## Glycine max sas3 (Asparagine synthetase [glutamine-hydrolyzing])

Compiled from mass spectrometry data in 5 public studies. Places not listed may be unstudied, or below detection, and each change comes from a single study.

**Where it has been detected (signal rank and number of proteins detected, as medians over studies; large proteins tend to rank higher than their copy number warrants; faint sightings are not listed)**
alternative protein food | no. 1300 of 4300 (1 study)
miso (microbial community with Glycine max) | no. 750 of 1200 (1 study)
tofu | no. 880 of 1300 (1 study)
seed | no. 1500 of 3500 (1 study)
leaf | no. 2300 of 7200 (1 study)
root | no. 2500 of 5500 (1 study)